Title: ATP5MK (ATP synthase F(0) complex subunit k, mitochondrial), Bos taurus [Q3ZBI7]

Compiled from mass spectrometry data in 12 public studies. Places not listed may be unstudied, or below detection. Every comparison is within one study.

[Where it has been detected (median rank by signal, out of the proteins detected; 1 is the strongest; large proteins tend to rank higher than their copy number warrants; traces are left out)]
• sperm — #620 of 2100 (2 studies, 330 to 910)
• longissimus thoracis muscle — #370 of 600 (1 study)
• embryo — #640 of 1700 (1 study)
• 4-6 cell embryo — #700 of 1600 (1 study)
• blastocyst — #790 of 2000 (1 study)
• kidney — #1500 of 5200 (1 study)
• 8-12 cell embryo — #830 of 1600 (1 study)
• anterior pituitary — #1500 of 3800 (1 study)
• myoblasts — #1800 of 4800 (1 study)
• testis — #2200 of 4400 (1 study)
• granulosa cells — #2300 of 4100 (1 study)
• rumen epithelium — #2000 of 3000 (1 study)

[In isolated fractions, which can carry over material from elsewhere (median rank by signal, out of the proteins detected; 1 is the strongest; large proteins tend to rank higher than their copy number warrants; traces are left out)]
• heart, mitochondria — #230 of 3500 (1 study)

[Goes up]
• primary bovine myoblast lines derived from skeletal muscle and expanded in culture | conventional differentiation medium vs undifferentiated myoblasts in myoblast medium | 1.5-fold (n=2)